**Ctnna2, Catenin alpha-2 in Rattus norvegicus**

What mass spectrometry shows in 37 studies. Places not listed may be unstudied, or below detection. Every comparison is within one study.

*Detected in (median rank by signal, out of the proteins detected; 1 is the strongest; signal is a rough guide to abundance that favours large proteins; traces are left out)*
- medial prefrontal cortex	no. 530 of 4500 (1 study)
- cortical neurons	no. 620 of 3300 (2 studies, 430 to 820)
- neocortex	no. 690 of 3300 (1 study)
- medial amygdala	no. 810 of 4500 (1 study)
- neurointermediate lobe of pituitary	no. 1000 of 7400 (2 studies, 380 to 1700)
- brain	no. 790 of 3600 (4 studies, 55 to 1400)
- spinal cord	no. 1100 of 6700 (2 studies, 1100 to 1200)
- cerebellum molecular layer	no. 1000 of 5100 (1 study)
- cerebral cortex	no. 930 of 3900 (1 study)
- hippocampus	no. 980 of 4200 (10 studies, middle half 730 to 1100)
- trigeminal ganglion	no. 1200 of 4800 (1 study)
- nucleus accumbens	no. 1400 of 5900 (2 studies, 1100 to 1600)
- cerebellar white matter	no. 1300 of 4900 (1 study)
- Sertoli cells	no. 1300 of 4400 (1 study)
- frontal cortex	no. 1500 of 5800 (2 studies, 1300 to 1700)
- cardiomyocytes	no. 1400 of 4000 (1 study)
- lung	no. 2100 of 5100 (1 study)
- visual cortex	no. 1300 of 1900 (1 study)
- oligodendrocyte precursor cells	no. 2300 of 3400 (1 study)
- INS-1E cells	no. 4000 of 10000 (1 study)

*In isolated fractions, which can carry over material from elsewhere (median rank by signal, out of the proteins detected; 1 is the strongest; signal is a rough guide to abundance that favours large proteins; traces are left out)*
- hippocampus, synaptoneurosomes	no. 520 of 3800 (1 study)
- frontal cortex, synaptosomes	no. 900 of 6700 (1 study)
- hippocampus, synaptosomes	no. 550 of 2100 (1 study)
- INS-1E cells, nucleus	no. 1300 of 9300 (1 study)

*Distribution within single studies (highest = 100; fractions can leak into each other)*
- lung 100, kidney 34, testis 10
- fractions of INS-1E cells: nucleus 100, whole 16, membranes 8, cytoplasm 5

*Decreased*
- thapsigargin 200 nM (24 h) vs untreated — rat INS-1E insulinoma cells — 1.5× (n=2)

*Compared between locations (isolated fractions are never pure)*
- synaptic vesicle fraction vs synaptosome fraction — Rattus norvegicus brain — 5.2× lower (n=3)
- cytoplasm vs total lysate — Rattus norvegicus INS-1E cells — 5.3× lower (n=3)
- membrane fraction vs total lysate — Rattus norvegicus INS-1E cells — 2.4× lower (n=3)
- nucleus vs total lysate — Rattus norvegicus INS-1E cells — 6× higher (n=3)
- lung vs kidney — Rattus norvegicus — 2.7× higher (n=4)
- testis vs kidney — Rattus norvegicus — 3.5× lower (n=4)